Title: Gm15800 (Protein Gm15800), Mus musculus

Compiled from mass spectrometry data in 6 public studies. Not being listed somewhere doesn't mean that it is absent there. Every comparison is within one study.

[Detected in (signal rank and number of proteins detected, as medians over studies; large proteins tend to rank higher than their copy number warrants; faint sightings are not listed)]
• NSC-34 cells  #1400 of 6300 (1 study)
• Th17 cells  #1800 of 6000 (1 study)
• cortical astrocytes  #2000 of 6500 (1 study)
• N9 microglia  #2400 of 6300 (1 study)
• nucleus accumbens  #2400 of 5400 (1 study)
• bone marrow-derived macrophages  #4200 of 6100 (1 study)
• MH22a cells  #4300 of 6300 (1 study)

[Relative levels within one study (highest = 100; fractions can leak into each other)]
• brain 100, liver 42, kidney 40

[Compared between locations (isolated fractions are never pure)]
• Mus musculus; kidney vs brain: 2.5-fold lower (n=2)
• Mus musculus; liver vs brain: 2.4-fold lower (n=2)